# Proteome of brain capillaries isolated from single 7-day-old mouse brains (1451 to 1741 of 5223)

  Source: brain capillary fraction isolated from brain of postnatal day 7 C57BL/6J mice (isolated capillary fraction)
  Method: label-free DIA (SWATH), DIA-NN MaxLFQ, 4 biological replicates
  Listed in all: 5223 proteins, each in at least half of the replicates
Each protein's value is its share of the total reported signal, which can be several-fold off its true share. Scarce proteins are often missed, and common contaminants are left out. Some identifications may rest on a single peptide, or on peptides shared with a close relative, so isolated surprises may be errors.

Ndrg3 [Q9QYF9]: 66 ppm; Bax [Q07813]: 66 ppm; Eif4g1 [Q6NZJ6]: 66 ppm; Pafah1b1 [P63005]: 65 ppm; Ndrg2 [Q9QYG0]: 65 ppm; Sf1 [Q64213]: 65 ppm; Erap1 [Q9EQH2]: 65 ppm; Cavin3 [Q91VJ2]: 65 ppm; Actr2 [P61161]: 65 ppm; Ncan [P55066]: 65 ppm; Sel1l [Q9Z2G6]: 65 ppm; Btf3l4 [Q9CQH7]: 65 ppm; Ptk2/Ptk2b [P34152]: 65 ppm; Ptges3 [Q9R0Q7]: 65 ppm; Synj2bp [Q9D6K5]: 65 ppm; Naga [Q9QWR8]: 65 ppm; Ppp3cb/Ppp3ca [P48453]: 65 ppm; Kpna6/Kpna1 [O35345]: 65 ppm; Auh [Q9JLZ3]: 65 ppm; Gstm1/Gstm5 [P10649]: 65 ppm; Nampt [Q99KQ4]: 65 ppm; Elob [P62869]: 64 ppm; Mtnd1 [P03888]: 64 ppm; Slco2a1 [Q9EPT5]: 64 ppm; Acot13 [Q9CQR4]: 64 ppm; Abat [P61922]: 64 ppm.
Lactb [Q9EP89]: 64 ppm; Trappc1 [Q5NCF2]: 64 ppm; Ctsb [P10605]: 64 ppm; Polr2b [Q8CFI7]: 64 ppm; Glrx5 [Q80Y14]: 64 ppm; Pafah1b2 [Q61206]: 64 ppm; Nherf2 [Q9JHL1]: 64 ppm; Idh1 [O88844]: 64 ppm; Cap1/Cap2 [P40124]: 64 ppm; Syngr3 [Q8R191]: 64 ppm; Cbx1 [P83917]: 63 ppm; Iars1 [Q8BU30]: 63 ppm; Pgk1 [P09411]: 63 ppm; Coil [Q5SU73]: 63 ppm; Lsm7 [Q9CQQ8]: 63 ppm; Coa3 [Q9D2R6]: 63 ppm; Ctsa [P16675]: 63 ppm; Cpsf3 [Q9QXK7]: 63 ppm; Itgav [P43406]: 63 ppm; Caprin1 [Q60865]: 63 ppm; Hdac2 [P70288]: 63 ppm; Prpf38a [Q4FK66]: 63 ppm; Nat10 [Q8K224]: 63 ppm; Hexa [P29416]: 63 ppm; Srrm2 [Q8BTI8]: 63 ppm; Otub1 [Q7TQI3]: 63 ppm.
Cr1l [Q64735]: 63 ppm; Add3 [Q9QYB5]: 62 ppm; Lemd2 [Q6DVA0]: 62 ppm; Far1 [Q922J9]: 62 ppm; Timm10 [P62073]: 62 ppm; Edc4 [Q3UJB9]: 62 ppm; Map4 [P27546]: 62 ppm; Pdhx [Q8BKZ9]: 62 ppm; Ubl5 [Q9EPV8]: 62 ppm; Lap3 [Q9CPY7]: 62 ppm; Farp1 [F8VPU2]: 62 ppm; Puf60 [Q3UEB3]: 62 ppm; Bphl [Q8R164]: 62 ppm; Psmb2 [Q9R1P3]: 62 ppm; Col14a1 [Q80X19]: 62 ppm; Ilvbl [Q8BU33]: 62 ppm; Glmp [Q9JHJ3]: 62 ppm; Ormdl2 [Q9CQZ0]: 62 ppm; Ddx39b [Q9Z1N5]: 62 ppm; Erbin [Q80TH2]: 62 ppm; Ca14 [Q9WVT6]: 62 ppm; Ergic3 [Q9CQE7]: 62 ppm; Ubxn7 [Q6P5G6]: 61 ppm; Sarnp [Q9D1J3]: 61 ppm; Txnl1 [Q8CDN6]: 61 ppm; Cmpk1 [Q9DBP5]: 61 ppm.
Cox4i2 [Q91W29]: 61 ppm; Rmdn1 [Q9DCV4]: 61 ppm; Gpaa1 [Q9WTK3]: 61 ppm; Isyna1 [Q9JHU9]: 61 ppm; Epb41/Epb41l1 [P48193]: 61 ppm; Imp3 [Q921Y2]: 61 ppm; Hars1/Hars2 [Q61035]: 61 ppm; Gdi2 [Q61598]: 61 ppm; Anp32b [Q9EST5]: 61 ppm; Stra6 [O70491]: 60 ppm; Ano10 [Q8BH79]: 60 ppm; Chmp3 [Q9CQ10]: 60 ppm; Gap43 [P06837]: 60 ppm; Ghitm [Q91VC9]: 60 ppm; Cd9 [P40240]: 60 ppm; Ik [Q9Z1M8]: 60 ppm; Ythdf1/Ythdf3/Ythdf2 [P59326]: 60 ppm; FAM120A [Q6A0A9]: 60 ppm; Naxd [Q9CZ42]: 60 ppm; Atp2a3/Atp2a1 [Q64518]: 60 ppm; Sltm [Q8CH25]: 60 ppm; Mark3/Mark2/Mark4/… [Q03141]: 60 ppm; Cmtm6 [Q9CZ69]: 60 ppm; Rdh14 [Q9ERI6]: 60 ppm; Rnmt [Q9D0L8]: 60 ppm; Slmap [Q3URD3]: 59 ppm.
Mcfd2 [Q8K5B2]: 59 ppm; Cenpa [O35216]: 59 ppm; Apoa4 [P06728]: 59 ppm; Dock7/Dock6 [Q8R1A4]: 59 ppm; Tmod2 [Q9JKK7]: 59 ppm; Ndufa7 [Q9Z1P6]: 59 ppm; Cspg4 [Q8VHY0]: 59 ppm; Eef1a2 [P62631]: 59 ppm; Dhodh [O35435]: 59 ppm; Ubap2l [Q80X50]: 59 ppm; Acad8 [Q9D7B6]: 59 ppm; Dynlrb1 [P62627]: 59 ppm; Wdr54 [Q9R0D8]: 59 ppm, detected in 3 of 4; Pura [P42669]: 59 ppm; Psma3 [O70435]: 59 ppm; Shq1 [Q7TMX5]: 59 ppm; Cherp [Q8CGZ0]: 59 ppm; Tmem126a [Q9D8Y1]: 59 ppm; Atad2 [Q8CDM1]: 59 ppm; Ppp1cc [P63087]: 59 ppm; Tmtc3 [Q8BRH0]: 58 ppm; Alg8 [Q6P8H8]: 58 ppm; Tmem70 [Q921N7]: 58 ppm; Ccdc51 [Q3URS9]: 58 ppm; Has1 [Q61647]: 58 ppm; Mcu [Q3UMR5]: 58 ppm.
Cdc42bpa/Cdc42bpb [Q3UU96]: 58 ppm; Lamtor3 [O88653]: 58 ppm; Mmgt1 [Q8K273]: 58 ppm; Rbp1 [Q00915]: 58 ppm; Cpe [Q00493]: 58 ppm; Gsk3a/Gsk3b [Q2NL51]: 58 ppm; Pitrm1 [Q8K411]: 58 ppm; Tspo [P50637]: 58 ppm; Stim1 [P70302]: 58 ppm; Tmem214 [Q8BM55]: 58 ppm; Psmd13 [Q9WVJ2]: 58 ppm; Itga4 [Q00651]: 58 ppm; Dbt [P53395]: 57 ppm; Hmg20a [Q9DC33]: 57 ppm; Heatr1 [G3X9B1]: 57 ppm; Sec31a [Q3UPL0]: 57 ppm; Clpp [O88696]: 57 ppm; Pdcd11 [Q6NS46]: 57 ppm; Suox [Q8R086]: 57 ppm; Pfn2 [Q9JJV2]: 57 ppm; Dpysl4/Crmp1 [O35098]: 57 ppm; Kank2 [Q8BX02]: 57 ppm; Arf2 [Q8BSL7]: 57 ppm; Septin5 [Q9Z2Q6]: 57 ppm; Rtcb [Q99LF4]: 56 ppm; Coro1b [Q9WUM3]: 56 ppm.
Psmd14 [O35593]: 56 ppm; Atp2b3 [Q0VF55]: 56 ppm; Taldo1 [Q93092]: 56 ppm; Fubp3 [Q3TIX6]: 56 ppm; Rbm17 [Q8JZX4]: 56 ppm; Selenon [D3Z2R5]: 56 ppm; Nip7 [Q9CXK8]: 56 ppm; Ndufab1 [Q9CR21]: 56 ppm; Zc3h18 [Q0P678]: 56 ppm; Slc1a2 [P43006]: 56 ppm; Gsta4 [P24472]: 56 ppm; Gpd1l [Q3ULJ0]: 56 ppm; Elovl5 [Q8BHI7]: 56 ppm; Ptprn2 [P80560]: 56 ppm, detected in 3 of 4; Ehd3/Ehd1 [Q9QXY6]: 56 ppm; Fads1 [Q920L1]: 56 ppm; Septin8 [Q8CHH9]: 55 ppm; Micos13 [Q8R404]: 55 ppm; Eif3k [Q9DBZ5]: 55 ppm; Ralb [Q9JIW9]: 55 ppm; Btf3 [Q64152]: 55 ppm; Nln [Q91YP2]: 55 ppm; Ssbp1 [Q9CYR0]: 55 ppm; Pltp [P55065]: 55 ppm; Ank2 [Q8C8R3]: 55 ppm; Ddx42 [Q810A7]: 55 ppm.
Tbl2 [Q9R099]: 55 ppm; Sec11c [Q9D8V7]: 55 ppm; Gpi [P06745]: 55 ppm; Lpcat1 [Q3TFD2]: 55 ppm; Plbd2 [Q3TCN2]: 55 ppm; Emc4 [Q9CZX9]: 55 ppm; Pigu [Q8K358]: 55 ppm; Mrpl4 [Q9DCU6]: 55 ppm; Me2 [Q99KE1]: 55 ppm; Mydgf [Q9CPT4]: 54 ppm; Supt6h [Q62383]: 54 ppm; Myo18a [Q9JMH9]: 54 ppm; Copg2/Copg1 [Q9QXK3]: 54 ppm; Atl2 [Q6PA06]: 54 ppm; Timm8b [P62077]: 54 ppm; Eif5a [P63242]: 54 ppm; Pam16 [Q9CQV1]: 54 ppm; Smpdl3a [P70158]: 54 ppm; Hcfc1 [Q61191]: 54 ppm; Tcerg1 [Q8CGF7]: 54 ppm; Casp6 [O08738]: 54 ppm; Mrpl45 [Q9D0Q7]: 54 ppm; Map1a [Q9QYR6]: 54 ppm; Mfsd10 [Q9D2V8]: 54 ppm; Cwc22 [Q8C5N3]: 54 ppm; Mia2 [Q91ZV0]: 54 ppm.
Nfix/Nfia [P70257]: 54 ppm; Mcat [Q8R3F5]: 54 ppm; Nfu1 [Q9QZ23]: 54 ppm; Psma5 [Q9Z2U1]: 54 ppm; Mrto4 [Q9D0I8]: 54 ppm; Naglu [O88325]: 54 ppm; Tapbp [Q9R233]: 54 ppm; Map1lc3a/Map1lc3b [Q91VR7]: 54 ppm; Upf1 [Q9EPU0]: 54 ppm; Pdcd6ip [Q9WU78]: 54 ppm; Flt1 [P35969]: 53 ppm; Trim3 [Q9R1R2]: 53 ppm; Syn2 [Q64332]: 53 ppm; RTRAF [Q9CQE8]: 53 ppm; Vtn [P29788]: 53 ppm; Opcml [G5E8G3]: 53 ppm; Uaca [Q8CGB3]: 53 ppm; Mxra7 [Q9CZH7]: 53 ppm; Dock6 [Q8VDR9]: 53 ppm; Nsfl1c [Q9CZ44]: 53 ppm; Slc12a4 [Q9JIS8]: 53 ppm; Ranbp2 [Q9ERU9]: 53 ppm; Endod1 [Q8C522]: 53 ppm; Coro2b [Q8BH44]: 53 ppm; Acsl6 [Q91WC3]: 53 ppm; Smpd4 [Q6ZPR5]: 53 ppm.
Mcm4 [P49717]: 53 ppm; Bpnt2 [Q80V26]: 53 ppm; Atp6v1c1 [Q9Z1G3]: 53 ppm; Yif1b [Q9CX30]: 53 ppm; Trappc4 [Q9ES56]: 53 ppm; Xpo7 [Q9EPK7]: 52 ppm; Lima1 [Q9ERG0]: 52 ppm; Mmut [P16332]: 52 ppm; Hibadh [Q99L13]: 52 ppm; Arcn1 [Q5XJY5]: 52 ppm; Abce1 [P61222]: 52 ppm; Wiz [O88286]: 52 ppm; Gfm1 [Q8K0D5]: 52 ppm; Dhx57/Dhx29 [Q6P5D3]: 52 ppm; Psmc1 [P62192]: 52 ppm; Pdlim5 [Q8CI51]: 52 ppm; Ppp1r7 [Q3UM45]: 52 ppm; Timm17b [Q9Z0V7]: 52 ppm; Vti1b [O88384]: 52 ppm; Grm2/Grm3 [Q14BI2]: 52 ppm; Rfc5 [Q9D0F6]: 52 ppm; Vamp7 [P70280]: 52 ppm; Pdk2 [Q9JK42]: 52 ppm; Hspa13 [Q8BM72]: 52 ppm; Aldh5a1 [Q8BWF0]: 52 ppm; Fkbp8 [O35465]: 52 ppm.
Abcc4 [E9Q236]: 52 ppm; Ndufv3 [Q8BK30]: 52 ppm; Nup188 [Q6ZQH8]: 52 ppm; Fxr1 [Q61584]: 51 ppm; Capn2 [O08529]: 51 ppm; Selenof [Q9ERR7]: 51 ppm; Prkar2b [P31324]: 51 ppm; Dock11/Dock9 [A2AF47]: 51 ppm; Strap [Q9Z1Z2]: 51 ppm; Atp6v1e1 [P50518]: 51 ppm; Tor1aip2 [Q8BYU6]: 51 ppm; Aqr [Q8CFQ3]: 51 ppm; Ednra [Q61614]: 51 ppm; Slco1a6 [Q99J94]: 51 ppm; Vwa8 [Q8CC88]: 51 ppm; Pcdh1 [Q8CFX3]: 51 ppm; Mff [Q6PCP5]: 51 ppm; Mfn2/Mfn1 [Q80U63]: 51 ppm; Arid1a [A2BH40]: 51 ppm; Napb [P28663]: 51 ppm; Gpx1 [P11352]: 51 ppm; Mrps23 [Q8VE22]: 51 ppm; Fth1 [P09528]: 51 ppm; Abcb7 [Q61102]: 51 ppm; Nipbl [Q6KCD5]: 51 ppm; Hip1 [Q8VD75]: 51 ppm.
G3bp1 [P97855]: 51 ppm; Ier3ip1 [Q9CR20]: 50 ppm; Ncdn [Q9Z0E0]: 50 ppm; Kcnj8 [P97794]: 50 ppm; Rragc [Q99K70]: 50 ppm.